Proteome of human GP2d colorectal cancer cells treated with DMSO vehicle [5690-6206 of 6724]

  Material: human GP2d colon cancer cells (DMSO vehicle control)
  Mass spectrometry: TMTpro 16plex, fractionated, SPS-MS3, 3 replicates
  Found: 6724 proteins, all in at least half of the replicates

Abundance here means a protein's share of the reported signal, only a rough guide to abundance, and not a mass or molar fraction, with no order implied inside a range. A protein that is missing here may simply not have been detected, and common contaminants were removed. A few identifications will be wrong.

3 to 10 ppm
  ABCD1, ATP-binding cassette sub-family D member 1
  ABCD4, Lysosomal cobalamin transporter ABCD4
  ABHD13, Protein ABHD13
  ABHD2, Monoacylglycerol lipase ABHD2
  ACOT2/ACOT1, Acyl-coenzyme A thioesterase 2, mitochondrial
  ACOT8, Acyl-coenzyme A thioesterase 8
  ACTBL2, Beta-actin-like protein 2
  ADARB1, Double-stranded RNA-specific editase 1
  ADAT1, tRNA-specific adenosine deaminase 1
  ADCK1, AarF domain-containing protein kinase 1
  ADIRF, Adipogenesis regulatory factor
  AGAP3, Arf-GAP with GTPase, ANK repeat and PH domain-containing protein 3
  AGPAT1, 1-acyl-sn-glycerol-3-phosphate acyltransferase alpha
  AGPAT2, 1-acyl-sn-glycerol-3-phosphate acyltransferase beta
  AJUBA, LIM domain-containing protein ajuba
  ALKBH6, Probable RNA/DNA demethylase ALKBH6
  ALKBH7, Alpha-ketoglutarate-dependent dioxygenase alkB homolog 7, mitochondrial
  ANKH, Mineralization regulator ANKH
  ANKRD11, Ankyrin repeat domain-containing protein 11
  ANKRD16, Ankyrin repeat domain-containing protein 16
  ANKRD22, Ankyrin repeat domain-containing protein 22
  ANKRD39, Ankyrin repeat domain-containing protein 39
  ANKS6, Ankyrin repeat and SAM domain-containing protein 6
  AP5S1, AP-5 complex subunit sigma-1
  APBB2, Amyloid beta precursor protein binding family B member 2
  APEX2, DNA-(apurinic or apyrimidinic site) endonuclease 2
  APOL2, Apolipoprotein L2
  ARFRP1, ADP-ribosylation factor-related protein 1
  ARHGAP42, Rho GTPase-activating protein 42
  ARL13B, ADP-ribosylation factor-like protein 13B
  ARL4C, ADP-ribosylation factor-like protein 4C
  ARMC9, LisH domain-containing protein ARMC9
  ARSA, Arylsulfatase A
  ARSD, Arylsulfatase D
  ASB3, Ankyrin repeat and SOCS box protein 3
  ASCC1, Activating signal cointegrator 1 complex subunit 1
  ASXL1, Polycomb group protein ASXL1
  ATG12, Ubiquitin-like protein ATG12
  ATG4A, Cysteine protease ATG4A
  ATP10B, Phospholipid-transporting ATPase VB
  ATP6V0C, V-type proton ATPase 16 kDa proteolipid subunit c
  ATP7B, Copper-transporting ATPase 2
  ATXN3, Ataxin-3
  ATXN7L3B, Ataxin-7-like protein 3B
  AUH, Methylglutaconyl-CoA hydratase, mitochondrial
  B4GALT4, Beta-1,4-galactosyltransferase 4
  BCL2L14, Apoptosis facilitator Bcl-2-like protein 14
  C1GALT1, Glycoprotein-N-acetylgalactosamine 3-beta-galactosyltransferase 1
  C1orf174, UPF0688 protein C1orf174
  C1orf52, UPF0690 protein C1orf52
  C2CD2, C2 domain-containing protein 2
  C2CD2L, Phospholipid transfer protein C2CD2L
  CA13, Carbonic anhydrase 13
  CACFD1, Calcium channel flower homolog
  CAPN15, Calpain-15
  CAPZB, F-actin-capping protein subunit beta
  CASKIN2, Caskin-2
  CASTOR2, Cytosolic arginine sensor for mTORC1 subunit 2
  CASZ1, Zinc finger protein castor homolog 1
  CAVIN1, Caveolae-associated protein 1
  CBLC, E3 ubiquitin-protein ligase CBL-C
  CBX4, E3 SUMO-protein ligase CBX4
  CCDC117, Coiled-coil domain-containing protein 117
  CCDC97, Coiled-coil domain-containing protein 97
  CCNT2, Cyclin-T2
  CD200, OX-2 membrane glycoprotein
  CD276, CD276 antigen
  CD58, Lymphocyte function-associated antigen 3
  CDC25B, M-phase inducer phosphatase 2
  CDC26, Anaphase-promoting complex subunit CDC26
  CDK11B, Cyclin-dependent kinase 11B
  CDK8, Cyclin-dependent kinase 8
  CDKN3, Cyclin-dependent kinase inhibitor 3
  CELSR2, Cadherin EGF LAG seven-pass G-type receptor 2
  CENPM, Centromere protein M
  CENPN, Centromere protein N
  CERS4, Ceramide synthase 4
  CHCHD5, Coiled-coil-helix-coiled-coil-helix domain-containing protein 5
  CHMP6, Charged multivesicular body protein 6
  CHST14, Carbohydrate sulfotransferase 14
  CIAO2B, Cytosolic iron-sulfur assembly component 2B
  CIB1, Calcium and integrin-binding protein 1
  CKAP2L, Cytoskeleton-associated protein 2-like
  CLASP2, CLIP-associating protein 2
  CLEC16A, Protein CLEC16A
  CNEP1R1, Nuclear envelope phosphatase-regulatory subunit 1
  CNOT6, CCR4-NOT transcription complex subunit 6
  COA4, Cytochrome c oxidase assembly factor 4 homolog, mitochondrial
  COCH, Cochlin
  COMMD2, COMM domain-containing protein 2
  CORO2A, Coronin-2A
  CREBBP, CREB-binding protein
  CROT, Peroxisomal carnitine O-octanoyltransferase
  CRTC2, CREB-regulated transcription coactivator 2
  CRTC3, CREB-regulated transcription coactivator 3
  CSPP1, Centrosome and spindle pole-associated protein 1
  CST3, Cystatin-C
  CTSL, Procathepsin L
  CUSTOS, Protein CUSTOS
  CWC25, Pre-mRNA-splicing factor CWC25 homolog
  CXXC1, CXXC-type zinc finger protein 1
  CYP4F11, Cytochrome P450 4F11
  CYTH2, Cytohesin-2
  DCAF12, DDB1- and CUL4-associated factor 12
  DCAF5, DDB1- and CUL4-associated factor 5
  DDX11L8/DDX11/DDX12P, Putative ATP-dependent DNA helicase DDX11-like protein 8
  DENND11, DENN domain-containing protein 11
  DENND6A, Protein DENND6A
  DEPDC5, GATOR1 complex protein DEPDC5
  DHRS11, Dehydrogenase/reductase SDR family member 11
  DLG5, Disks large homolog 5
  DMAC2L, ATP synthase subunit s, mitochondrial
  DMXL1, DmX-like protein 1
  DNMBP, Dynamin-binding protein
  DOCK11, Dedicator of cytokinesis protein 11
  DOT1L, Histone-lysine N-methyltransferase, H3 lysine-79 specific
  DTD2, D-aminoacyl-tRNA deacylase 2
  DTL, Denticleless protein homolog
  DTNB/DTNA, Dystrobrevin beta
  DTWD1, tRNA-uridine aminocarboxypropyltransferase 1
  DUSP14, Dual specificity protein phosphatase 14
  DYNC1I2, Cytoplasmic dynein 1 intermediate chain 2
  DYNLT1, Dynein light chain Tctex-type 1
  EBAG9, Receptor-binding cancer antigen expressed on SiSo cells
  EDRF1, Erythroid differentiation-related factor 1
  EIF2AK1, Eukaryotic translation initiation factor 2-alpha kinase 1
  EIF2B4, Translation initiation factor eIF2B subunit delta
  EIF4EBP1, Eukaryotic translation initiation factor 4E-binding protein 1
  EIF4G1, Eukaryotic translation initiation factor 4 gamma 1
  EMSY, BRCA2-interacting transcriptional repressor EMSY
  ENPP1, Ectonucleotide pyrophosphatase/phosphodiesterase family member 1
  ENSA, Alpha-endosulfine
  ENTPD4, Ectonucleoside triphosphate diphosphohydrolase 4
  ENTPD6, Ectonucleoside triphosphate diphosphohydrolase 6
  ENTR1, Endosome-associated-trafficking regulator 1
  EP300, Histone acetyltransferase p300
  EPM2AIP1, EPM2A-interacting protein 1
  ERG28, Ergosterol biosynthetic protein 28 homolog
  ERO1B, ERO1-like protein beta
  ESPL1, Separin
  ESRP2, Epithelial splicing regulatory protein 2
  ESYT3, Extended synaptotagmin-3
  EXO1, Exonuclease 1
  EXTL3, Exostosin-like 3
  F2RL1, Proteinase-activated receptor 2
  FAAH2, Fatty-acid amide hydrolase 2
  FAM151A, Protein FAM151A
  FAM3D, Protein FAM3D
  FANCG, Fanconi anemia group G protein
  FBXL17, F-box/LRR-repeat protein 17
  FBXO4, F-box only protein 4
  FBXW9, F-box/WD repeat-containing protein 9
  FER, Tyrosine-protein kinase Fer
  FGGY, FGGY carbohydrate kinase domain-containing protein
  FHIT, Bis(5'-adenosyl)-triphosphatase
  FIGNL1, Fidgetin-like protein 1
  FIRRM, FIGNL1-interacting regulator of recombination and mitosis
  FKBPL, FK506-binding protein-like
  FLRT3, Leucine-rich repeat transmembrane protein FLRT3
  FRMD4A, FERM domain-containing protein 4A
  FRMD8, FERM domain-containing protein 8
  GALNT5, Polypeptide N-acetylgalactosaminyltransferase 5
  GAREM1, GRB2-associated and regulator of MAPK protein 1
  GDPD3, Lysophospholipase D GDPD3
  GGT7, Glutathione hydrolase 7
  GIPC1, PDZ domain-containing protein GIPC1
  GK/GK3, Glycerol kinase
  GMEB2, Glucocorticoid modulatory element-binding protein 2
  GORAB, RAB6-interacting golgin
  GORASP1, Golgi reassembly-stacking protein 1
  GPSM2, G-protein-signaling modulator 2
  GRB10, Growth factor receptor-bound protein 10
  GRIP1, Glutamate receptor-interacting protein 1
  GSDMD, Gasdermin-D
  GSTT2B/GSTT2, Glutathione S-transferase theta-2B
  GUSB, Beta-glucuronidase
  HERPUD1, Homocysteine-responsive endoplasmic reticulum-resident ubiquitin-like domain member 1 protein
  HLA-B, HLA class I histocompatibility antigen, B alpha chain
  HNF1A, Hepatocyte nuclear factor 1-alpha
  HOOK3, Protein Hook homolog 3
  HYI, Putative hydroxypyruvate isomerase
  ID1, DNA-binding protein inhibitor ID-1
  IFT70A/IFT70B, Intraflagellar transport protein 70A
  IL32, Interleukin-32
  INAVA, Innate immunity activator protein
  INIP, SOSS complex subunit C
  INO80, Chromatin-remodeling ATPase INO80
  IPO13, Importin-13
  ITPKC, Inositol-trisphosphate 3-kinase C
  ITPRIP, Inositol 1,4,5-trisphosphate receptor-interacting protein
  JADE3, Protein Jade-3
  JMY, Junction-mediating and -regulatory protein
  KAT6A, Histone acetyltransferase KAT6A
  KBTBD6, Kelch repeat and BTB domain-containing protein 6
  KCNK1, Potassium channel subfamily K member 1
  KCTD15, BTB/POZ domain-containing protein KCTD15
  KCTD18, BTB/POZ domain-containing protein KCTD18
  KCTD3, BTB/POZ domain-containing protein KCTD3
  KCTD9, BTB/POZ domain-containing protein KCTD9
  KDM4A, Lysine-specific demethylase 4A
  KHK, Ketohexokinase
  KIF26A, Kinesin-like protein KIF26A
  KLF16, Krueppel-like factor 16
  KLHDC10, Kelch domain-containing protein 10
  KLHL22, Kelch-like protein 22
  KLHL26, Kelch-like protein 26
  KLHL42, Kelch-like protein 42
  KLRG2, Killer cell lectin-like receptor subfamily G member 2
  KRT19, Keratin, type I cytoskeletal 19
  LAMA5, Laminin subunit alpha-5
  LAMB2, Laminin subunit beta-2
  LAMP2, Lysosome-associated membrane glycoprotein 2
  LAMTOR5, Ragulator complex protein LAMTOR5
  LARGE2, Xylosyl- and glucuronyltransferase LARGE2
  LDB1, LIM domain-binding protein 1
  LEF1, Lymphoid enhancer-binding factor 1
  LIMK1, LIM domain kinase 1
  LIN9, Protein lin-9 homolog
  LMBR1/LMBR1L, Limb region 1 protein homolog
  LMBRD2, G-protein coupled receptor-associated protein LMBRD2
  LRCH4, Leucine-rich repeat and calponin homology domain-containing protein 4
  LRP1, Prolow-density lipoprotein receptor-related protein 1
  LRP4, Low-density lipoprotein receptor-related protein 4
  LRRC45, Leucine-rich repeat-containing protein 45
  LSM11, U7 snRNA-associated Sm-like protein LSm11
  LTBP1, Latent-transforming growth factor beta-binding protein 1
  LXN, Latexin
  LZTR1, Leucine-zipper-like transcriptional regulator 1
  MADD, MAP kinase-activating death domain protein
  MAGI1, Membrane-associated guanylate kinase, WW and PDZ domain-containing protein 1
  MALT1, Mucosa-associated lymphoid tissue lymphoma translocation protein 1
  MAP3K11, Mitogen-activated protein kinase kinase kinase 11
  MAP4K2, Mitogen-activated protein kinase kinase kinase kinase 2
  MAPKAP1, Target of rapamycin complex 2 subunit MAPKAP1
  MAPKAPK5, MAP kinase-activated protein kinase 5
  MARK1, Serine/threonine-protein kinase MARK1
  MARK3, MAP/microtubule affinity-regulating kinase 3
  MAT1A, S-adenosylmethionine synthase isoform type-1
  MAU2, MAU2 chromatid cohesion factor homolog
  MBD3, Methyl-CpG-binding domain protein 3
  MBP, Myelin basic protein
  MCTS2, Malignant T-cell-amplified sequence 2
  MED10, Mediator of RNA polymerase II transcription subunit 10
  MED25, Mediator of RNA polymerase II transcription subunit 25
  MED30, Mediator of RNA polymerase II transcription subunit 30
  MED31, Mediator of RNA polymerase II transcription subunit 31
  MGAT5, Alpha-1,6-mannosylglycoprotein 6-beta-N-acetylglucosaminyltransferase A
  MIB1, E3 ubiquitin-protein ligase MIB1
  MIB2, E3 ubiquitin-protein ligase MIB2
  MIGA2, Mitoguardin 2
  MIS18A, Protein Mis18-alpha
  MKNK2, MAP kinase-interacting serine/threonine-protein kinase 2
  MKRN1/MKRN4P, E3 ubiquitin-protein ligase makorin-1
  MMGT1, ER membrane protein complex subunit 5
  MMP14, Matrix metalloproteinase-14
  MMP15, Matrix metalloproteinase-15
  MPP1, 55 kDa erythrocyte membrane protein
  MRGBP, MRG/MORF4L-binding protein
  MRM1, rRNA methyltransferase 1, mitochondrial
  MROH1, Maestro heat-like repeat-containing protein family member 1
  MRTFA, Myocardin-related transcription factor A
  MSL1, Male-specific lethal 1 homolog
  MTERF4, Transcription termination factor 4, mitochondrial
  MTFR2, Mitochondrial fission regulator 2
  MTHFD1L, Monofunctional C1-tetrahydrofolate synthase, mitochondrial
  MTMR10, Myotubularin-related protein 10
  MTRES1, Mitochondrial transcription rescue factor 1
  MYL6B, Myosin light chain 6B
  MYO15B, Unconventional myosin-XVB
  MYO1A, Unconventional myosin-Ia
  MYO6, Unconventional myosin-VI
  NADK, NAD kinase
  NAGLU, Alpha-N-acetylglucosaminidase
  NAPEPLD, N-acyl-phosphatidylethanolamine-hydrolyzing phospholipase D
  NCBP2AS2, Protein NCBP2AS2
  NDFIP2, NEDD4 family-interacting protein 2
  NDUFS5, NADH dehydrogenase [ubiquinone] iron-sulfur protein 5
  NEO1, Neogenin
  NEURL4, Neuralized-like protein 4
  NHEJ1, Non-homologous end-joining factor 1
  NHLRC3, NHL repeat-containing protein 3
  NHSL1, NHS-like protein 1
  NIPA1, Magnesium transporter NIPA1
  NMNAT3, Nicotinamide/nicotinic acid mononucleotide adenylyltransferase 3
  NR2F6, Nuclear receptor subfamily 2 group F member 6
  NRDE2, Nuclear exosome regulator NRDE2
  NRF1, Nuclear respiratory factor 1
  NRM, Nurim
  NSUN6, tRNA (cytosine(72)-C(5))-methyltransferase NSUN6
  NUAK2, NUAK family SNF1-like kinase 2
  OCIAD1, OCIA domain-containing protein 1
  ODF2, Outer dense fiber protein 2
  OIP5, Protein Mis18-beta
  OSTM1, Osteopetrosis-associated transmembrane protein 1
  OTUD5, OTU domain-containing protein 5
  PACC1, Proton-activated chloride channel
  PACS1, Phosphofurin acidic cluster sorting protein 1
  PACS2, Phosphofurin acidic cluster sorting protein 2
  PAGR1, PAXIP1-associated glutamate-rich protein 1
  PAN3, PAN2-PAN3 deadenylation complex subunit PAN3
  PATZ1, POZ-, AT hook-, and zinc finger-containing protein 1
  PCBD1, Pterin-4-alpha-carbinolamine dehydratase
  PCK1, Phosphoenolpyruvate carboxykinase, cytosolic [GTP]
  PDE7A, High affinity 3',5'-cyclic-AMP phosphodiesterase 7A
  PDLIM2, PDZ and LIM domain protein 2
  PEA15, Astrocytic phosphoprotein PEA-15
  PECR, Peroxisomal trans-2-enoyl-CoA reductase
  PEX16, Peroxisomal membrane protein PEX16
  PEX6, Peroxisomal ATPase PEX6
  PHACTR2, Phosphatase and actin regulator 2
  PHETA1, Sesquipedalian-1
  PHKA2, Phosphorylase b kinase regulatory subunit alpha, liver isoform
  PIGN, GPI ethanolamine phosphate transferase 1
  PIGX, GPI alpha-1,4-mannosyltransferase I, stabilizing subunit
  PIP5K1A, Phosphatidylinositol 4-phosphate 5-kinase type-1 alpha
  PIWIL1, Piwi-like protein 1
  PKN1, Serine/threonine-protein kinase N1
  PKP4, Plakophilin-4
  PLCH1, 1-phosphatidylinositol 4,5-bisphosphate phosphodiesterase eta-1
  PLEKHM2, Pleckstrin homology domain-containing family M member 2
  PLSCR3, Phospholipid scramblase 3
  PLXNA2, Plexin-A2
  PODXL2, Podocalyxin-like protein 2
  POGK, Pogo transposable element with KRAB domain
  POLH, DNA polymerase eta
  POLR2M, DNA-directed RNA polymerase II subunit GRINL1A, isoforms 4/5
  POLR3H, DNA-directed RNA polymerase III subunit RPC8
  POMGNT1, Protein O-linked-mannose beta-1,2-N-acetylglucosaminyltransferase 1
  POT1, Protection of telomeres protein 1
  PPP1R14C, Protein phosphatase 1 regulatory subunit 14C
  PPP2R5B, Serine/threonine-protein phosphatase 2A 56 kDa regulatory subunit beta isoform
  PRAF2, PRA1 family protein 2
  PRELID3B, PRELI domain containing protein 3B
  PRKACA, cAMP-dependent protein kinase catalytic subunit alpha
  PRKAR1B, cAMP-dependent protein kinase type I-beta regulatory subunit
  PRMT6, Protein arginine N-methyltransferase 6
  PRNP, Major prion protein
  PTP4A2, Protein tyrosine phosphatase type IVA 2
  PTPRJ, Receptor-type tyrosine-protein phosphatase eta
  PVR, Poliovirus receptor
  PWWP2A, PWWP domain-containing protein 2A
  QSER1, Glutamine and serine-rich protein 1
  R3HCC1, R3H and coiled-coil domain-containing protein 1
  RAB17, Ras-related protein Rab-17
  RAB29, Ras-related protein Rab-7L1
  RAB2B, Ras-related protein Rab-2B
  RAB8B, Ras-related protein Rab-8B
  RABEPK, Rab9 effector protein with kelch motifs
  RAD51AP1, RAD51-associated protein 1
  RAD54L, DNA repair and recombination protein RAD54-like
  RAD54L2, Helicase ARIP4
  RANBP3, Ran-binding protein 3
  RASAL2, Ras GTPase-activating protein nGAP
  RASSF3, Ras association domain-containing protein 3
  RBM4B, RNA-binding protein 4B
  RCE1, CAAX prenyl protease 2
  RETREG1, Reticulophagy regulator 1
  RFK, Riboflavin kinase
  RGPD5, RANBP2-like and GRIP domain-containing protein 5/6
  RMDN2, Regulator of microtubule dynamics protein 2
  RNF123, E3 ubiquitin-protein ligase RNF123
  RNF138, E3 ubiquitin-protein ligase RNF138
  RNF169, E3 ubiquitin-protein ligase RNF169
  RPE, Ribulose-phosphate 3-epimerase
  RSAD1, Radical S-adenosyl methionine domain-containing protein 1, mitochondrial
  RTEL1, Regulator of telomere elongation helicase 1
  SAP30L, Histone deacetylase complex subunit SAP30L
  SAPCD2, Suppressor APC domain-containing protein 2
  SARG, Specifically androgen-regulated gene protein
  SAT2, Thialysine N-epsilon-acetyltransferase
  SBSPON, Somatomedin-B and thrombospondin type-1 domain-containing protein
  SCAMP4, Secretory carrier-associated membrane protein 4
  SECISBP2L, Selenocysteine insertion sequence-binding protein 2-like
  SELENOH, Selenoprotein H
  SENP1, Sentrin-specific protease 1
  SERAC1, Protein SERAC1
  SESN1, Sestrin-1
  SFMBT1, Scm-like with four MBT domains protein 1
  SGK2, Serine/threonine-protein kinase Sgk2
  SGSH, N-sulphoglucosamine sulphohydrolase
  SGSM3, Small G protein signaling modulator 3
  SH2D3A, SH2 domain-containing protein 3A
  SH3PXD2A, SH3 and PX domain-containing protein 2A
  SHARPIN, Sharpin
  SIGMAR1, Sigma non-opioid intracellular receptor 1
  SKA1, SKA complex subunit 1
  SLC11A2, Natural resistance-associated macrophage protein 2
  SLC12A8, Solute carrier family 12 member 8
  SLC25A44, Solute carrier family 25 member 44
  SLC25A51/SLC25A52, Mitochondrial nicotinamide adenine dinucleotide transporter SLC25A51
  SLC29A3, Equilibrative nucleoside transporter 3
  SLC31A1, High affinity copper uptake protein 1
  SLC36A4, Neutral amino acid uniporter 4
  SLC43A2, Large neutral amino acids transporter small subunit 4
  SLC7A6OS, Probable RNA polymerase II nuclear localization protein SLC7A6OS
  SMAD1, Mothers against decapentaplegic homolog 1
  SMAD3, Mothers against decapentaplegic homolog 3
  SMIM26, Small integral membrane protein 26
  SMPDL3A, Cyclic GMP-AMP phosphodiesterase SMPDL3A
  SNAPC1, snRNA-activating protein complex subunit 1
  SNRNP35, U11/U12 small nuclear ribonucleoprotein 35 kDa protein
  SNRNP48, U11/U12 small nuclear ribonucleoprotein 48 kDa protein
  SNX21, Sorting nexin-21
  SOAT1, Sterol O-acyltransferase 1
  SPATA18, Mitochondria-eating protein
  SPNS1, Protein spinster homolog 1
  SPRYD7, SPRY domain-containing protein 7
  SRGAP1, SLIT-ROBO Rho GTPase-activating protein 1
  SSH2, Protein phosphatase Slingshot homolog 2
  STAMBPL1, AMSH-like protease
  STBD1, Starch-binding domain-containing protein 1
  STK17A, Serine/threonine-protein kinase 17A
  STK35/PDIK1L, Serine/threonine-protein kinase 35
  SULT1A1/SULT1A2, Sulfotransferase 1A1
  SUPT20H, Transcription factor SPT20 homolog
  SUV39H2, Histone-lysine N-methyltransferase SUV39H2
  SYTL1, Synaptotagmin-like protein 1
  TAF1, Transcription initiation factor TFIID subunit 1
  TAF3, Transcription initiation factor TFIID subunit 3
  TAGLN, Transgelin
  TANGO2, Transport and Golgi organization protein 2 homolog
  TARBP1, tRNA (guanosine(18)-2'-O)-methyltransferase TARBP1
  TARBP2, RISC-loading complex subunit TARBP2
  TATDN2, 3'-5' RNA nuclease TATDN2
  TATDN3, Deoxyribonuclease TATDN3
  TBC1D14, TBC1 domain family member 14
  TBC1D16, TBC1 domain family member 16
  TBC1D17, TBC1 domain family member 17
  TBCEL, Tubulin-specific chaperone cofactor E-like protein
  TDRD3, Tudor domain-containing protein 3
  TEAD1, Transcriptional enhancer factor TEF-1
  TENT2, Poly(A) RNA polymerase GLD2
  TEX2, Testis-expressed protein 2
  TFAP4, Transcription factor AP-4
  TFEB, Transcription factor EB
  TGDS, dTDP-D-glucose 4,6-dehydratase
  THAP11, THAP domain-containing protein 11
  THUMPD2, U6 snRNA (guanine-N(2))-methyltransferase THUMPD2
  TIMM8B, Mitochondrial import inner membrane translocase subunit Tim8 B
  TLK1, Serine/threonine-protein kinase tousled-like 1
  TLK2, Serine/threonine-protein kinase tousled-like 2
  TM7SF2, Delta(14)-sterol reductase TM7SF2
  TMCC1, Transmembrane and coiled-coil domains protein 1
  TMEM120A, Transmembrane protein 120A
  TMEM126B, Complex I assembly factor TMEM126B, mitochondrial
  TMEM132A, Transmembrane protein 132A
  TMEM135, Transmembrane protein 135
  TMEM38A, Trimeric intracellular cation channel type A
  TMLHE, Trimethyllysine dioxygenase, mitochondrial
  TNFRSF10C, Tumor necrosis factor receptor superfamily member 10C
  TNIP2, TNFAIP3-interacting protein 2
  TOR2A, Torsin-2A
  TPBG, Trophoblast glycoprotein
  TRAF3IP1, TRAF3-interacting protein 1
  TRAF3IP2, E3 ubiquitin ligase TRAF3IP2
  TRAFD1, TRAF-type zinc finger domain-containing protein 1
  TRIAP1, TP53-regulated inhibitor of apoptosis 1
  TRIM11, E3 ubiquitin-protein ligase TRIM11
  TRIM23, E3 ubiquitin-protein ligase TRIM23
  TRIM3, Tripartite motif-containing protein 3
  TRIM37, E3 ubiquitin-protein ligase TRIM37
  TRIM56, E3 ubiquitin-protein ligase TRIM56
  TRIM68, E3 ubiquitin-protein ligase TRIM68
  TRIT1, tRNA dimethylallyltransferase
  TSPAN13, Tetraspanin-13
  TSTD1, Thiosulfate:glutathione sulfurtransferase
  TTC7B, Tetratricopeptide repeat protein 7B
  TTC9, Tetratricopeptide repeat protein 9A
  TTPAL, Alpha-tocopherol transfer protein-like
  TXNRD3, Thioredoxin reductase 3
  UBAP2L, Ubiquitin-associated protein 2-like
  UBE2G2, Ubiquitin-conjugating enzyme E2 G2
  UBE2J2, Ubiquitin-conjugating enzyme E2 J2
  UBN2, Ubinuclein-2
  UBP1, Upstream-binding protein 1
  UBTD2, Ubiquitin domain-containing protein 2
  UGGT2, UDP-glucose:glycoprotein glucosyltransferase 2
  UPF3A, Regulator of nonsense transcripts 3A
  UPRT, Uracil phosphoribosyltransferase homolog
  USF1, Upstream stimulatory factor 1
  USP33, Ubiquitin carboxyl-terminal hydrolase 33
  USP40, Ubiquitin carboxyl-terminal hydrolase 40
  VAV3, Guanine nucleotide exchange factor VAV3
  VPS54, Vacuolar protein sorting-associated protein 54
  VWA2, von Willebrand factor A domain-containing protein 2
  WASHC2C, WASH complex subunit 2C
  WDR35, WD repeat-containing protein 35
  WDR47, WD repeat-containing protein 47
  WDR76, WD repeat-containing protein 76
  WDR83, WD repeat domain-containing protein 83
  WRAP53, Telomerase Cajal body protein 1
  WRAP73, WD repeat-containing protein WRAP73
  WRN, Bifunctional 3'-5' exonuclease/ATP-dependent helicase WRN
  XPR1, Solute carrier family 53 member 1
  XRCC3, DNA repair protein XRCC3
  ZBTB10, Zinc finger and BTB domain-containing protein 10
  ZBTB24, Zinc finger and BTB domain-containing protein 24
  ZBTB8OS, Protein archease
  ZBTB9, Zinc finger and BTB domain-containing protein 9
  ZCCHC3, Zinc finger CCHC domain-containing protein 3
  ZCCHC7, Zinc finger CCHC domain-containing protein 7
  ZDHHC6, Palmitoyltransferase ZDHHC6
  ZER1, Protein zer-1 homolog
  ZFP62, Zinc finger protein 62 homolog
  ZFX/ZFY, Zinc finger X-chromosomal protein
  ZHX2, Zinc fingers and homeoboxes protein 2
  ZMIZ2, Zinc finger MIZ domain-containing protein 2
  ZNF146, Zinc finger protein OZF
  ZNF185, Zinc finger protein 185
  ZNF217, Zinc finger protein 217
  ZNF316, Zinc finger protein 316
  ZNF385A, Zinc finger protein 385A
  ZNF579, Zinc finger protein 579
  ZNF593, Zinc finger protein 593
  ZNF646, Zinc finger protein 646
  ZNF654, Zinc finger protein 654
  ZZZ3, ZZ-type zinc finger-containing protein 3